BT_1259 – Choloylglycine hydrolase, Bacteroides thetaiotaomicron [Q8A8A8]

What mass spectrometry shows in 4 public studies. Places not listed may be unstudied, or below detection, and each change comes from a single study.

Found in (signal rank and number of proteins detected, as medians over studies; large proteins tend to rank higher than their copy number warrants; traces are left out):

- cultured cells (Bacteroides thetaiotaomicron with Agathobacter rectalis) | no. 460 of 2000 (1 study)
- cultured cells | no. 480 of 1900 (4 studies, 290 to 1200)

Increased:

- BT1221 (G6PDH) deletion vs wild type — whole cells of Bacteroides thetaiotaomicron VPI-5482 — 17× (n=6)
- rokA (glucokinase) deletion vs wild type — whole cells of Bacteroides thetaiotaomicron VPI-5482 — 12× (n=5)
- rokA deletion in ppGpp0 background vs ppGpp0 alone — whole cells of Bacteroides thetaiotaomicron VPI-5482 — 6.4× (n=6)

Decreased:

- mucin vs glucose as sole carbon source — Bacteroides thetaiotaomicron VPI-5482 cultures in minimal medium — 1.8× (n=3)
- soy protein vs glucose as sole carbon source — Bacteroides thetaiotaomicron VPI-5482 cultures in minimal medium — 1.8× (n=3)